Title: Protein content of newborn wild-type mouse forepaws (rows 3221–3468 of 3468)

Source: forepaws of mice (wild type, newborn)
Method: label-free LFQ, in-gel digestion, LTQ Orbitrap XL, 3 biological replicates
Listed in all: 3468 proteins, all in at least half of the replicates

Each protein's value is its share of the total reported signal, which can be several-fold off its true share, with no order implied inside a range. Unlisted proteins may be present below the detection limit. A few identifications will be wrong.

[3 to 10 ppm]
Abhd16a (Phosphatidylserine lipase ABHD16A) [Q9Z1Q2]; Ace (Angiotensin-converting enzyme) [P09470]; Afm (Afamin) [O89020]; Akt2 (RAC-beta serine/threonine-protein kinase) [Q60823]; Arg1 (Arginase-1) [Q61176]; Arih1 (E3 ubiquitin-protein ligase ARIH1) [Q9Z1K5]; Arl2 (ADP-ribosylation factor-like protein 2) [Q9D0J4]; Bacc1 (BPTF-associated chromatin complex component 1) [Q9DCT6]; Bnip1 (Vesicle transport protein SEC20) [Q6QD59]; Brcc3 (Lys-63-specific deubiquitinase BRCC36) [P46737]; Cab39l (Calcium-binding protein 39-like) [Q9DB16]; Chid1 (Chitinase domain-containing protein 1) [Q922Q9]; Cilp2 (Cartilage intermediate layer protein 2) [D3Z7H8]; Clec11a (C-type lectin domain family 11 member A) [O88200]; Cmc1 (COX assembly mitochondrial protein homolog) [Q9CPZ8]; Commd6 (COMM domain-containing protein 6) [Q3V4B5]; Commd9 (COMM domain-containing protein 9) [Q8K2Q0]; Csnk1d/Csnk1e (Casein kinase I isoform delta) [Q9DC28]; Ctcf (Transcriptional repressor CTCF) [Q61164]; Ctsg (Cathepsin G) [P28293]; Dhcr24 (Delta(24)-sterol reductase) [Q8VCH6]; Dlk1 (Protein delta homolog 1) [Q09163]; Efemp2 (EGF-containing fibulin-like extracellular matrix protein 2) [Q9WVJ9]; Enpp3 (Ectonucleotide pyrophosphatase/phosphodiesterase family member 3) [Q6DYE8]; Entpd2 (Ectonucleoside triphosphate diphosphohydrolase 2) [O55026]; Exoc5 (Exocyst complex component 5) [Q3TPX4]; Fam177a1 (Protein FAM177A1) [Q8BR63]; Fam91a1 (Protein FAM91A1) [Q3UVG3]; Far1 (Fatty acyl-CoA reductase 1) [Q922J9]; Filip1l (Filamin A-interacting protein 1-like) [Q6P6L0].
Galnt2 (Polypeptide N-acetylgalactosaminyltransferase 2) [Q6PB93]; Gda (Guanine deaminase) [Q9R111]; Get4 (Golgi to ER traffic protein 4 homolog) [Q9D1H7]; Gm5938 (Predicted gene 5938) [A2AEN9]; Gmfg (Glia maturation factor gamma) [Q9ERL7]; Gmpr2 (GMP reductase 2) [Q99L27]; Golga7 (Golgin subfamily A member 7) [Q91W53]; H2-K1 (H-2 class I histocompatibility antigen, K-B alpha chain) [P01901]; Hbb-bh1 (Hemoglobin subunit beta-H1) [P04444]; Igkv12-41 (Immunoglobulin kappa chain variable 12-41) [P01635]; Igkv5-39 (Immunoglobulin kappa variable 5-39) [A0A075B5M7]; Igkv9-120 (Immunoglobulin kappa chain variable 9-120) [P01639]; Isg15 (Ubiquitin-like protein ISG15) [Q64339]; Itgam (Integrin alpha-M) [P05555]; Klk13 (Glandular kallikrein KLK13) [Q8CGR6]; Kpna2 (Importin subunit alpha-1) [P52293]; Krt28 (Keratin, type I cytoskeletal 28) [A6BLY7]; Krtap19-5 (Keratin-associated protein 19-5) [O08632]; Lipa (Lysosomal acid lipase/cholesteryl ester hydrolase) [Q9Z0M5]; Luc7l (Putative RNA-binding protein Luc7-like 1) [Q9CYI4]; Ly6c1 (Lymphocyte antigen 6C1) [P0CW02]; Lyplal1 (Lysophospholipase-like protein 1) [Q3UFF7]; Lyrm4 (LYR motif-containing protein 4) [Q8K215]; Man1b1 (Endoplasmic reticulum mannosyl-oligosaccharide 1,2-alpha-mannosidase) [A2AJ15]; Mbnl2 (Muscleblind-like protein 2) [Q8C181]; Mfsd10 (Major facilitator superfamily domain-containing protein 10) [Q9D2V8]; Mlf2 (Myeloid leukemia factor 2) [Q99KX1]; Mmp2 (72 kDa type IV collagenase) [P33434]; Mrfap1 (MORF4 family-associated protein 1) [Q9CQL7]; Mrps17 (Small ribosomal subunit protein uS17m) [Q9CQE3].
Myoz3 (Myozenin-3) [Q8R4E4]; Naalad2 (N-acetylated-alpha-linked acidic dipeptidase 2) [Q9CZR2]; Ndrg3 (Protein NDRG3) [Q9QYF9]; Ndufb2 (NADH dehydrogenase [ubiquinone] 1 beta subcomplex subunit 2, mitochondrial) [Q9CPU2]; Nebl (LIM zinc-binding domain-containing Nebulette) [Q9DC07]; Nop10 (H/ACA ribonucleoprotein complex subunit 3) [Q9CQS2]; Nr3c1 (Glucocorticoid receptor) [P06537]; Os9 (Protein OS-9) [Q8K2C7]; Pacs1 (Phosphofurin acidic cluster sorting protein 1) [Q8K212]; Pi4ka (Phosphatidylinositol 4-kinase alpha) [E9Q3L2]; Pon3 (Serum paraoxonase/lactonase 3) [Q62087]; Ppif (Peptidyl-prolyl cis-trans isomerase F, mitochondrial) [Q99KR7]; Ppp1r18 (Phostensin) [Q8BQ30]; Psmb8 (Proteasome subunit beta type-8) [P28063]; Ptp4a2 (Protein tyrosine phosphatase type IVA 2) [O70274]; Ptpra (Receptor-type tyrosine-protein phosphatase alpha) [P18052]; Qrich1 (Transcriptional regulator QRICH1) [Q3UA37]; Rarres1 (Retinoic acid receptor responder (tazarotene induced) 1) [F6ZIS7]; Rasip1 (Ras-interacting protein 1) [Q3U0S6]; Rfc4 (Replication factor C subunit 4) [Q99J62]; Selenot (Thioredoxin reductase-like selenoprotein T) [P62342]; Serpind1 (Heparin cofactor 2) [P49182]; Smad3/Smad2/Smad9 (Mothers against decapentaplegic homolog 3) [Q8BUN5]; Smtnl2 (Smoothelin-like protein 2) [Q8CI12]; Snapin (SNARE-associated protein Snapin) [Q9Z266]; Sp1 (Transcription factor Sp1) [O89090]; Spink5 (Serine peptidase inhibitor, Kazal type 5) [Q148R4]; Syne3 (Nesprin-3) [Q4FZC9]; Tbc1d9b (TBC1 domain family member 9B) [Q5SVR0]; Tmsb10 (Thymosin beta-10) [Q6ZWY8].
Trappc4 (Trafficking protein particle complex subunit 4) [Q9ES56]; Trim33 (E3 ubiquitin-protein ligase TRIM33) [Q99PP7]; Tspan9 (Tetraspanin-9) [Q8BJU2]; Ttc1 (Tetratricopeptide repeat protein 1) [Q91Z38]; Txlna (Alpha-taxilin) [Q6PAM1]; Ubl5 (Ubiquitin-like protein 5) [Q9EPV8]; Vamp7 (Vesicle-associated membrane protein 7) [P70280]; Vasn (Vasorin) [Q9CZT5]; Vps36 (Vacuolar protein-sorting-associated protein 36) [Q91XD6]; Vps51 (Vacuolar protein sorting-associated protein 51 homolog) [Q3UVL4]; Xrcc1 (DNA repair protein XRCC1) [Q60596]; Yif1a (Protein YIF1A) [Q91XB7].

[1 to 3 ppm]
A1bg (Alpha-1B-glycoprotein) [Q19LI2]; Aarsd1 (Alanyl-tRNA editing protein Aarsd1) [Q3THG9]; Abcf3 (ATP-binding cassette sub-family F member 3) [Q8K268]; Acsl4 (Long-chain-fatty-acid--CoA ligase 4) [Q9QUJ7]; Adamtsl4 (ADAMTS-like protein 4) [Q80T21]; Agpat4 (1-acyl-sn-glycerol-3-phosphate acyltransferase delta) [Q8K4X7]; Ahctf1 (Protein ELYS) [Q8CJF7]; Aldh1a3 (Retinaldehyde dehydrogenase 3) [Q9JHW9]; Apbb1ip (Amyloid beta A4 precursor protein-binding family B member 1-interacting protein) [Q8R5A3]; Arfip2 (Arfaptin-2) [Q8K221]; Aspscr1 (Tether containing UBX domain for GLUT4) [Q8VBT9].
Atp6v0d2 (V-type proton ATPase subunit d 2) [Q80SY3]; Atrx (Transcriptional regulator ATRX) [Q61687]; Atxn7l3b (Ataxin-7-like protein 3B) [Q3UD01]; Bckdk (Branched-chain alpha-ketoacid dehydrogenase kinase) [O55028]; Bcl7c/Bcl7b/Bcl7a (B-cell CLL/lymphoma 7 protein family member C) [O08664]; Bpifb9a (Vomeromodulin) [Q80XI7]; Bysl (Bystin) [O54825]; Casp1 (Caspase-1) [P29452]; Cav2 (Caveolin-2) [Q9WVC3]; Cd248 (Endosialin) [Q91V98]; Cd93 (Complement component C1q receptor) [O89103].
Cdk2ap1 (Cyclin-dependent kinase 2-associated protein 1) [O35207]; Cgn (Cingulin) [P59242]; Cgnl1 (Cingulin-like protein 1) [Q6AW69]; Chmp6 (Charged multivesicular body protein 6) [P0C0A3]; Cilp (Cartilage intermediate layer protein 1) [Q66K08]; Clip2 (CAP-Gly domain-containing linker protein 2) [Q9Z0H8]; Cnot11 (CCR4-NOT transcription complex subunit 11) [Q9CWN7]; Cpxm2 (Inactive carboxypeptidase-like protein X2) [Q9D2L5]; Ctnnbip1 (Beta-catenin-interacting protein 1) [Q9JJN6]; Ctss (Cathepsin S) [O70370]; Daam1 (Disheveled-associated activator of morphogenesis 1) [Q8BPM0].
Dctn6 (Dynactin subunit 6) [Q9WUB4]; Dnajc25 (DnaJ homolog subfamily C member 25) [A2ALW5]; Dnm3 (Dynamin-3) [Q8BZ98]; Dut (Deoxyuridine 5'-triphosphate nucleotidohydrolase) [Q9CQ43]; Epb41 (Protein 4.1) [P48193]; Epb41l1 (Band 4.1-like protein 1) [Q9Z2H5]; Ergic3 (Endoplasmic reticulum-Golgi intermediate compartment protein 3) [Q9CQE7]; Exosc5 (Exosome complex component RRP46) [Q9CRA8]; F11r (Junctional adhesion molecule A) [O88792]; F12 (Coagulation factor XII) [Q80YC5]; Fam20b (Glycosaminoglycan xylosylkinase) [Q8VCS3].
Fam83b (Protein FAM83B) [Q0VBM2]; Fam98a (Protein FAM98A) [Q3TJZ6]; Fcer1g (High affinity immunoglobulin epsilon receptor subunit gamma) [P20491]; Fer (Tyrosine-protein kinase Fer) [P70451]; Fgfbp1 (Fibroblast growth factor-binding protein 1) [O70514]; Ftsj3 (pre-rRNA 2'-O-ribose RNA methyltransferase FTSJ3) [Q9DBE9]; Gabarapl2 (Gamma-aminobutyric acid receptor-associated protein-like 2) [P60521]; Gap43 (Neuromodulin) [P06837]; Grb10 (Growth factor receptor-bound protein 10) [Q60760]; Gstt2 (Glutathione S-transferase theta-2) [Q61133]; Hcls1 (Hematopoietic lineage cell-specific protein) [P49710].
Hikeshi (Protein Hikeshi) [Q9DD02]; Hmga2 (High mobility group protein HMGI-C) [P52927]; Hmgn1 (Non-histone chromosomal protein HMG-14) [P18608]; Hmgn2 (Non-histone chromosomal protein HMG-17) [P09602]; Hpx (Hemopexin) [Q91X72]; Icam1 (Intercellular adhesion molecule 1) [P13597]; Ifi47 (GTP-binding protein) [Q61635]; Igkv1-135 (Immunoglobulin kappa variable 1-135) [A0A0B4J1H7]; Igkv4-57-1 (Immunoglobulin kappa variable 4-57-1) [A0A075B5M4]; Igkv6-13 (Immunoglobulin kappa variable 6-13) [A0A075B5N7]; Igkv8-27 (Immunoglobulin kappa chain variable 8-27) [A0A075B5N4].
Ints1 (Integrator complex subunit 1) [Q6P4S8]; Isca2 (Iron-sulfur cluster assembly 2 homolog, mitochondrial) [Q9DCB8]; Lbp (Lipopolysaccharide-binding protein) [Q61805]; Lemd3 (Inner nuclear membrane protein Man1) [Q9WU40]; Loxl2 (Lysyl oxidase homolog 2) [P58022]; Lrg1 (Leucine-rich HEV glycoprotein) [Q91XL1]; Lrrfip1 (Leucine-rich repeat flightless-interacting protein 1) [Q3UZ39]; Map1a (Microtubule-associated protein 1A) [Q9QYR6]; Map1s (Microtubule-associated protein 1S) [Q8C052]; Med18 (Mediator of RNA polymerase II transcription subunit 18) [Q9CZ82]; Mgll (Monoglyceride lipase) [O35678].
Moxd1 (DBH-like monooxygenase protein 1) [Q9CXI3]; Mrpl49 (Large ribosomal subunit protein mL49) [Q9CQ40]; Mrps28 (Small ribosomal subunit protein bS1m) [Q9CY16]; Naa35 (N-alpha-acetyltransferase 35, NatC auxiliary subunit) [Q6PHQ8]; Nck1 (SH2/SH3 adapter protein Nck1) [Q99M51]; Nelfb (Negative elongation factor B) [Q8C4Y3]; Nemf (Ribosome quality control complex subunit NEMF) [Q8CCP0]; Nol6 (Nucleolar protein 6) [Q8R5K4]; Nufip2 (FMR1-interacting protein NUFIP2) [Q5F2E7]; Opa3 (Optic atrophy 3 protein homolog) [Q505D7]; Osbpl11 (Oxysterol-binding protein-related protein 11) [Q8CI95].
P04945 (Ig kappa chain V-VI region NQ2-6.1); Pcbd2 (Pterin-4-alpha-carbinolamine dehydratase 2) [Q9CZL5]; Pcif1 (mRNA (2'-O-methyladenosine-N(6)-)-methyltransferase) [P59114]; Phex (Phosphate-regulating neutral endopeptidase PHEX) [P70669]; Pik3r4 (Phosphoinositide 3-kinase regulatory subunit 4) [Q8VD65]; Pip4k2a (Phosphatidylinositol 5-phosphate 4-kinase type-2 alpha) [O70172]; Pip4k2c (Phosphatidylinositol 5-phosphate 4-kinase type-2 gamma) [Q91XU3]; Pkia (cAMP-dependent protein kinase inhibitor alpha) [P63248]; Plin4 (Perilipin-4) [O88492]; Polb (DNA polymerase beta) [Q8K409]; Ppfia1 (Ppfia1 protein) [B2RXW8].
Prtn3 (Myeloblastin) [Q61096]; Ptpn1 (Tyrosine-protein phosphatase non-receptor type 1) [P35821]; Pum1 (Pumilio homolog 1) [Q80U78]; Q8C3W1 (Uncharacterized protein C1orf198 homolog); Rab3gap1 (Rab3 GTPase-activating protein catalytic subunit) [Q80UJ7]; Rbm22 (Pre-mRNA-splicing factor RBM22) [Q8BHS3]; Rdh7/Rdh16 (Retinol dehydrogenase 7) [O88451]; Rfc1 (Replication factor C subunit 1) [P35601]; Rflnb (Refilin-B) [Q5SVD0]; Rnf2 (E3 ubiquitin-protein ligase RING2) [Q9CQJ4]; Rock1 (Rho-associated protein kinase 1) [P70335].
Rrp1b (Ribosomal RNA processing protein 1 homolog B) [Q91YK2]; Rwdd4 (RWD domain-containing protein 4) [Q9CPR1]; Scgb1b27 (ABPA27) [Q91WB5]; Scgb2b2 (Secretoglobin family 2B member 2) [Q6UGQ3]; Septin10 (Septin-10) [Q8C650]; Sh3glb2 (Endophilin-B2) [Q8R3V5]; Smpdl3b (Acid sphingomyelinase-like phosphodiesterase 3b) [P58242]; Smyd5 (Protein-lysine N-trimethyltransferase SMYD5) [Q3TYX3]; Stk26 (Serine/threonine-protein kinase 26) [Q99JT2]; Sult1a1 (Sulfotransferase 1A1) [P52840]; Taf9/Taf9b (Transcription initiation factor TFIID subunit 9) [Q8VI33].
Tamm41 (Phosphatidate cytidylyltransferase, mitochondrial) [Q3TUH1]; Taok1 (Serine/threonine-protein kinase TAO1) [Q5F2E8]; Tcf4 (Transcription factor 4) [Q91YV0]; Tex264 (Testis-expressed protein 264 homolog) [E9Q137]; Thyn1 (Thymocyte nuclear protein 1) [Q91YJ3]; Tma7 (Translation machinery-associated protein 7) [Q8K003]; Trappc8 (Trafficking protein particle complex 8) [E9PY51]; Triobp (TRIO and F-actin-binding protein) [Q99KW3]; Uggt2 (UDP-glucose:glycoprotein glucosyltransferase 1) [E9Q4X2]; Uqcc2 (Ubiquinol-cytochrome c reductase complex assembly factor 2) [Q9CQY6]; Usp8 (Ubiquitin carboxyl-terminal hydrolase 8) [Q80U87].
Vamp5 (Vesicle-associated membrane protein 5) [Q9Z2P8]; Vps26c (Vacuolar protein sorting-associated protein 26C) [O35075]; Washc2 (WASH complex subunit 2) [Q6PGL7]; Wrnip1 (ATPase WRNIP1) [Q91XU0]; Xpnpep2 (Xaa-Pro aminopeptidase 2) [B1AVD1]; Ylpm1 (YLP motif-containing protein 1) [Q9R0I7]; Ythdf3 (YTH domain-containing family protein 3) [Q8BYK6]; Zc3h11a (Zinc finger CCCH domain-containing protein 11A) [Q6NZF1]; Zc3h14 (Zinc finger CCCH domain-containing protein 14) [Q8BJ05]; Zc3h18 (Zinc finger CCCH domain-containing protein 18) [Q0P678].

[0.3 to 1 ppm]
Gbp2 (Guanylate-binding protein 2) [Q9Z0E6]; Mug1 (Murinoglobulin-1) [P28665]; Utp20 (Small subunit processome component 20 homolog) [Q5XG71]; Zcchc3 (Zinc finger CCHC domain-containing protein 3) [Q8BPK2].